== WDR20 (WD repeat-containing protein 20), Homo sapiens ==

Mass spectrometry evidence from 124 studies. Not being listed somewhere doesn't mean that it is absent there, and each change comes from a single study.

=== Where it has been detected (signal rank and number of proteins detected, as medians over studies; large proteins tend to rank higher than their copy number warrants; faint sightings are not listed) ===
Panc 10.05 cells [#920 of 5500 (1 study)]
iPSC-derived retinal pigment epithelium [#1200 of 7600 (1 study)]
iPSC-derived dopaminergic neurons [#2800 of 8800 (1 study)]
aortic smooth muscle cells [#2700 of 5300 (1 study)]
blood neutrophils [#2700 of 5000 (1 study)]
cerebral organoids [#3200 of 6900 (2 studies, 1500 to 5000)]
cerebral cortex [#3000 of 5600 (3 studies, 2500 to 3700)]
PANC-1 cells [#3000 of 5900 (1 study)]
iPSC-derived cortical neurons [#2700 of 4600 (1 study)]
D283 Med cells [#4000 of 9600 (1 study)]
cerebellum [#2500 of 3700 (1 study)]
Ishikawa cells [#3500 of 6800 (1 study)]
SK-MEL-147 cells [#4100 of 8000 (1 study)]
SUM159PT cells [#3700 of 6400 (1 study)]
BLM cells [#4100 of 7700 (1 study)]
white matter [#3900 of 6900 (1 study)]
A549 cells [#4200 of 8100 (3 studies, 3300 to 4600)]
HT-29 cells [#4100 of 7500 (1 study)]
HEK293T cells [#4300 of 8000 (4 studies, 4200 to 4900)]
pancreatic tumor [#4200 of 7600 (1 study)]
HEK293 Flp-In cells [#4500 of 8400 (1 study)]
anterior lens capsule [#3600 of 5500 (1 study)]
CA1 region of hippocampus [#3600 of 5300 (1 study)]
prefrontal cortex [#4500 of 8500 (1 study)]
1321N1 cells [#5100 of 11000 (1 study)]
MD55A3 cells [#4400 of 7700 (1 study)]
hippocampus [#3700 of 5300 (1 study)]
T-REx-293 cells [#4800 of 8900 (1 study)]
HCT116 cells [#4800 of 9000 (2 studies, 4600 to 4900)]
induced neurons [#4600 of 8100 (2 studies, 3800 to 5400)]
SK-MEL-2 cells [#4600 of 8000 (1 study)]
HMC3 cells [#4600 of 8100 (2 studies, 4300 to 4900)]
Flp-In T-REx 293 cells [#4700 of 8300 (1 study)]
embryoid bodies [#4900 of 8900 (1 study)]
iPSC-derived cardiomyocytes [#5500 of 11000 (1 study)]
PC-3 cells [#5000 of 9000 (1 study)]
NCI-H660 cells [#5200 of 9500 (1 study)]
MCF10A cells [#4300 of 6300 (1 study)]
skin tumor [#4400 of 6500 (1 study)]
MCF-7 cells [#4900 of 8000 (5 studies, 4000 to 5400)]
NCI-H2030 cells [#4300 of 6200 (1 study)]
pericytes [#4400 of 6500 (1 study)]
intestinal organoid monolayers (Homo sapiens with microbial community) [#4300 of 6300 (1 study)]
HEK293 cells [#5100 of 8700 (5 studies, 2700 to 6200)]
MFM223 and MDA-MB-231 cells [#4600 of 6900 (1 study)]
BE(2)-C cells [#4700 of 7400 (1 study)]
K562 cells [#4800 of 7500 (3 studies, 4100 to 4800)]
LNCaP cells [#5200 of 8800 (1 study)]
embryonic stem cells [#5300 of 8900 (1 study)]
ARPE-19 cells [#5100 of 8300 (1 study)]
HT-1080 cells [#5200 of 8500 (2 studies, 4800 to 5500)]
A431 cells [#5000 of 7900 (1 study)]
HAP1 cells [#4900 of 7600 (5 studies, 3900 to 6100)]
HFFF-TERT fibroblasts [#4800 of 7000 (1 study)]
LPS141 cells [#5100 of 8200 (1 study)]
cultured cancer cells [#5200 of 8300 (1 study)]
MEL202 R625G-DEG cells [#5100 of 7900 (1 study)]
hippocampal graft (Homo sapiens with Mus musculus) [#5000 of 7600 (1 study)]
LS180 cells [#6000 of 11000 (1 study)]
trophectoderm-like cells [#5400 of 8600 (1 study)]
foreskin fibroblasts [#5500 of 8800 (1 study)]
NCI-H1975 cells [#5200 of 7900 (1 study)]
valve interstitial cells [#5100 of 7600 (1 study)]
kidney tubular epithelial cells [#5600 of 9200 (1 study)]
SK-MEL-28 cells [#6100 of 11000 (1 study)]
microglia [#5000 of 7200 (1 study)]
MDA-MB-231 cells [#5700 of 9400 (3 studies, 3500 to 6100)]
NCI-H929 cells [#5500 of 8500 (1 study)]
lymphoma cell lines [#5700 of 9100 (1 study)]
BT-20 cells [#5400 of 8100 (1 study)]
induced pluripotent stem cells [#5400 of 8000 (1 study)]
Flp-In 293 cells [#5300 of 7700 (1 study)]
IMR-90 cells [#5700 of 8800 (1 study)]
OPM-2 cells [#5500 of 8100 (1 study)]
Merkel cell carcinoma xenograft tumor (Homo sapiens with Mus musculus) [#6300 of 11000 (1 study)]
HepG2 cells [#5600 of 8400 (2 studies, 5500 to 5700)]
SH-SY5Y cells [#6000 of 9400 (3 studies, 3700 to 6600)]
Huh7 cells [#6500 of 11000 (1 study)]
iPSC-derived macrophages [#6000 of 9100 (1 study)]
MDA-MB-468 cells [#6700 of 11000 (1 study)]

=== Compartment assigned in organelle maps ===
cytosol [NCI-H1975 cells]

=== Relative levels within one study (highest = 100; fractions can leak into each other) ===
MCF7 cells 100, SK-MEL-147 cells 92, BLM cells 91, NCI-H2030 cells 86, down to Jurkat cells 42
Panc 10.05 cells 100, MIA PaCa-2 cells 50, PANC-1 cells 17, SW1990 cells 7, down to HPAC cells 3

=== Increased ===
CR-1-31-B (10 nM, 36 h) vs DMSO, in human A375 melanoma cells: 2.6× (n=4)
TSPAN2 overexpression vs CD63 overexpression, in extracellular vesicles from human HEK-293T cells: 1.7× (n=3)
Ngn2-induced neurons (18 days) vs hiPSCs, in human hiPSC-derived Ngn2-induced neurons vs human hiPSCs: 4.8× (n=2)
day 14 of neuronal induction vs undifferentiated iPSCs, in human iPSC-derived cells carrying doxycycline-inducible NGN2, cultured feeder-free: 1.5× (n=3)
pro-fibrotic conditions (no bFGF, higher seeding density) vs control (bFGF), in decellularized extracellular matrix deposited by iPSC-derived cardiac fibroblasts: 3× (n=3)
day 14 of neuronal differentiation vs undifferentiated iPSCs, in human KOLF2.1J iPSCs differentiated into neurons in culture: 1.8× (n=5)
day 28 of neuronal differentiation vs undifferentiated iPSCs, in human KOLF2.1J iPSCs differentiated into neurons in culture: 2× (n=5)
day 7 of differentiation vs day 0 iPSCs, in human Ff-I01 iPSCs differentiated into hepatocyte-like cells in 2D culture: 1.3× (n=3)
day 13 of differentiation vs day 0 iPSCs, in human Ff-I01 iPSCs differentiated into hepatocyte-like cells in 2D culture: 1.9× (n=3)
day 17 of differentiation vs day 0 iPSCs, in human Ff-I01 iPSCs differentiated into hepatocyte-like cells in 2D culture: 3.4× (n=2)
day 21 of differentiation vs day 0 iPSCs, in human Ff-I01 iPSCs differentiated into hepatocyte-like cells in 2D culture: 2.5× (n=3)
apical-out suspension culture vs Matrigel culture, both in differentiation medium for 6 days, in human jejunal enteroids derived from adult stem cells: 2.4× (n=4)
STARD7 shRNA knockdown vs control shRNA, in human MCF7 breast cancer cells: 1.6× (n=3)
E14 (1 µM, 18 h) vs DMSO, in human MM.1S multiple myeloma cells: 1.6× (n=4)
100 nM crenolanib vs DMSO control, in extracellular vesicles secreted by human MOLM-14 acute myeloid leukemia cells: 1.4× (n=3)
10 nM crenolanib plus 50 nM HPI-1 vs DMSO control, in extracellular vesicles secreted by human MOLM-14 acute myeloid leukemia cells: 1.5× (n=3)
day 3 vs day 0 of neuronal induction, 2D culture, in human ReNcell neural stem cells differentiated into neurons: 1.6× (n=2)
day 8 vs day 0 of neuronal induction, 2D culture, in human ReNcell neural stem cells differentiated into neurons: 1.6× (n=2)
day 18 vs day 0 of neuronal induction, 2D culture, in human ReNcell neural stem cells differentiated into neurons: 1.6× (n=2)
100 mM ethanol for 48 h vs untreated, in human VL-17A cells (HepG2 derivative overexpressing alcohol dehydrogenase and CYP2E1): 1.5× (n=5)

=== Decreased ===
EBV infection (4 days) vs uninfected, in primary B cells isolated from human peripheral blood and cultured: 1.4× (n=3)
TNFa-mix vs untreated, in human Caco-2 cells: quantified only in untreated (n=6)
JC polyomavirus infection (day 21) vs mock infection, in small extracellular vesicles from the supernatant of human iPSC-derived astrocytes: 1.5× (n=4)
ATP6V1E1 knockdown vs non-targeting control, in lysosomes isolated by Lyso-IP from human K562 CRISPRi cells (total lysosomal extract): 1.8× (n=3)

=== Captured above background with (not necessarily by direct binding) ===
wild-type KRAS PhastID pull-down vs no-bait control, in PhastID proximity-labeling streptavidin pull-downs from human A549 cells: 38× (n=3)
KRAS G12C PhastID pull-down vs no-bait control, in PhastID proximity-labeling streptavidin pull-downs from human A549 cells: 34× (n=3)
KRAS G12D PhastID pull-down vs no-bait control, in PhastID proximity-labeling streptavidin pull-downs from human A549 cells: 22× (n=3)
KRAS G12V PhastID pull-down vs no-bait control, in PhastID proximity-labeling streptavidin pull-downs from human A549 cells: 5.8× (n=3)
CD9-TurboID vs cytosolic TurboID, 30 min biotin, in streptavidin pull-downs of biotinylated proteins from CD9-knockout human A549 lung epithelial cells: quantified only in CD9 uninfected 30 min (n=3)
CD9-TurboID vs cytosolic TurboID, 60 min biotin, in streptavidin pull-downs of biotinylated proteins from CD9-knockout human A549 lung epithelial cells: quantified only in CD9 uninfected 60 min (n=3)
Kir2.1 wild-type BioID vs transmembrane control BioID, in BirA*-FLAG bait BioID streptavidin pull-downs from human Flp-In T-REx 293 cells: quantified only in Kir2.1 WT (n=3)
EPHB6-BirA*-FLAG pull-down vs YFP-BirA*-FLAG control, in streptavidin pull-downs from human Flp-In T-REx HEK293 cells expressing BirA* fusion proteins, treated with tetracycline and biotin: 34× (n=3)
LYN-miniTurbo pull-down vs GFP-miniTurbo, both DMSO, in streptavidin pull-downs of miniTurbo proximity labelling in human Flp-In T-REx 293 cells: 4.7× (n=3)
TurboID-TMEM192 vs cytosolic TurboID-NES, both after starvation and replenishment, in streptavidin pull-downs of biotinylated proteins from human Flp-In T-REx 293 cells expressing TurboID fusions: 41× (n=3)
EPHA2-BirA*-FLAG BioID vs YFP-BirA*-FLAG control, in streptavidin pull-downs from human HEK293 T-REx cells expressing BirA*-FLAG fusions, induced with tetracycline and treated with biotin: 28× (n=3)
Kv1.3-TurboID fusion pull-down vs non-TurboID control pull-down, in streptavidin pull-downs of biotinylated proteins from human Jurkat T cells: quantified only in Kv1.3-TurboID (n=3)
TYK2-TurboID vs TurboID-GFP-NES, no IFN-α2, in streptavidin pull-downs of biotinylated proteins from human MRC-5/hTERT lung fibroblasts expressing TurboID fusions: quantified only in TYK2 0 min (n=3)
TYK2-TurboID vs TurboID-GFP-NES, both with IFN-α2 for 20 min, in streptavidin pull-downs of biotinylated proteins from human MRC-5/hTERT lung fibroblasts expressing TurboID fusions: quantified only in TYK2 20 min (n=3)
TYK2-TurboID vs TurboID-GFP-NES, both with IFN-α2 for 120 min, in streptavidin pull-downs of biotinylated proteins from human MRC-5/hTERT lung fibroblasts expressing TurboID fusions: quantified only in TYK2 120 min (n=3)

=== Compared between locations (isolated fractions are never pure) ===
isolated cerebral vessels vs bulk cortical tissue, in cortical brain tissue of healthy adult humans: 2.9× lower (n=4)

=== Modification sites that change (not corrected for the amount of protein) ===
S357 and/or S360 phosphorylation (Q8TBZ3): monkeypox virus infection (12 h) vs mock, in human foreskin fibroblast HFF-1 cells: 1.6× higher (n=5)
S360 phosphorylation (Q8TBZ3): Salmonella infection (30 min) vs uninfected, in human HCT116 cells: 1.5× higher (n=3)
S434 phosphorylation (Q8TBZ3): 10% serum (10 min) vs untreated, in human HaCaT cells: 1.8× higher (n=4)
S434 phosphorylation (Q8TBZ3): Salmonella infection (30 min) vs uninfected, in human HCT116 cells: 1.6× higher (n=3)
S434 phosphorylation (Q8TBZ3): monkeypox virus infection (24 h) vs mock, in human foreskin fibroblast HFF-1 cells: 1.5× higher (n=5)
S434 phosphorylation (Q8TBZ3): DYRK1B-SFB overexpression (doxycycline, 36 h) vs DYRK1B control line, in human RPE1 epithelial cells: 1.8× higher (n=2)
S434 phosphorylation (Q8TBZ3): 2 µM rosiglitazone vs solvent control, in differentiated human SGBS adipocytes at day 12: 1.7× higher (n=4)
S434 phosphorylation (Q8TBZ3): differentiated adipocytes (solvent) vs preadipocytes, in differentiated human SGBS adipocytes at day 12 vs human SGBS preadipocytes: 1.8× higher (n=4)
S434 phosphorylation (Q8TBZ3): hypertonic shock for 5 min vs untreated control, in human WTC11 induced pluripotent stem cells in pluripotency medium: 3× higher (n=4)
S445 phosphorylation (Q8TBZ3): 10% serum (10 min) vs untreated, in human HaCaT cells: 39× lower (n=4)
S447 phosphorylation (Q8TBZ3): 10% serum (10 min) vs untreated, in human DLD-1 cells: 2.6× lower (n=4)
S447 phosphorylation (Q8TBZ3): 10% serum (10 min) vs untreated, in human HaCaT cells: 5.2× lower (n=4)
S465 phosphorylation (Q8TBZ3): 30 min anti-IgM stimulation vs unstimulated, both with DMSO solvent, in human BL-2 Burkitt lymphoma cells: 1.6× higher (n=2)
S465 phosphorylation (Q8TBZ3): 10% serum (10 min) vs untreated, in human BT-474 cells: 29× lower (n=4)
S465 phosphorylation (Q8TBZ3): 10% serum (10 min) vs untreated, in human MIA PaCa-2 cells: 26× lower (n=4)
S465 phosphorylation (Q8TBZ3): USP7 inhibitor (4 h) vs untreated, in human retinal pigment epithelial cells: 1.9× higher (n=2)
S465 phosphorylation (Q8TBZ3): DYRK1A(WT)-SFB overexpression vs parental, in human RPE-1 retinal pigment epithelial cells: 1.4× lower (n=4)
S483 phosphorylation (Q8TBZ3): HBSS starvation (1 h) vs fed DMEM, in human A549 cells: 2× higher (n=6)
S483 phosphorylation (Q8TBZ3): LB-100 (4 µM, 12 h) vs untreated, in human SW-480 colorectal adenocarcinoma cells: 4× higher (n=4)
S491 phosphorylation (Q8TBZ3): activation for 15 min vs unstimulated, in human Jurkat T cells: 1.5× lower (n=3)
S491 phosphorylation (Q8TBZ3): activation for 6 h vs unstimulated, in human Jurkat T cells: 1.5× lower (n=3)
S491 phosphorylation (Q8TBZ3): activation for 18 h vs unstimulated, in human Jurkat T cells: 1.9× lower (n=3)
S491 phosphorylation (Q8TBZ3): DYRK1B-SFB overexpression (doxycycline, 36 h) vs DYRK1B control line, in human RPE1 epithelial cells: 1.4× higher (n=2)
S491 phosphorylation (Q8TBZ3): 2 µM rosiglitazone vs solvent control, in differentiated human SGBS adipocytes at day 12: 1.6× lower (n=4)
S491 phosphorylation (Q8TBZ3): differentiated adipocytes (solvent) vs preadipocytes, in differentiated human SGBS adipocytes at day 12 vs human SGBS preadipocytes: 4.1× higher (n=4)
T399 phosphorylation (Q8TBZ3): 10% serum (10 min) vs untreated, in human cardiac myocytes (HCM) in culture: 1.9× higher (n=4)